== Mycolicibacterium smegmatis Hydrolase (MSMEG_0117) ==

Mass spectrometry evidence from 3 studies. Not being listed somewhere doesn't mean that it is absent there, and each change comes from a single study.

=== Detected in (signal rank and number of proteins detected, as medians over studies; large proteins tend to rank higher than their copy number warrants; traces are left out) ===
* cultured cells; rank 660 of 3600 (3 studies, 560 to 2400)

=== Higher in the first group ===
* ΔaltRP mutant vs wild type, both zinc-limited [Mycolicibacterium smegmatis mc2155 altRP operon deletion mutant cultures vs Mycolicibacterium smegmatis mc2155 wild-type cultures]: quantified only in ΔaltRP zinc-limited (n=3)
* riboflavin supplementation vs none [Mycolicibacterium smegmatis wild-type cells grown to mid-log phase in 7H9 medium]: 3.6-fold (n=3)